## Harman

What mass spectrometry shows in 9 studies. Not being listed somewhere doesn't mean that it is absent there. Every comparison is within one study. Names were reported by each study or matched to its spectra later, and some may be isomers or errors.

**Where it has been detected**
- cultured cells (Bacteria); 2 studies
- buffalo jerky (Bison bison with Piper nigrum); 1 study
- cultured cells (Burkholderia thailandensis); 1 study
- cultured cells (Eggerthella lenta); 1 study
- cultured cells (Fusobacterium nucleatum); 1 study
- feces (Homo sapiens); 1 study
- cultured cells (Xenorhabdus nematophila); 1 study
- gut microbiome (microbial community); 1 study
- vinegar (microbial community); 1 study

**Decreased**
- Crohn's disease vs non-IBD controls — human stool samples — 2.7× (n=56)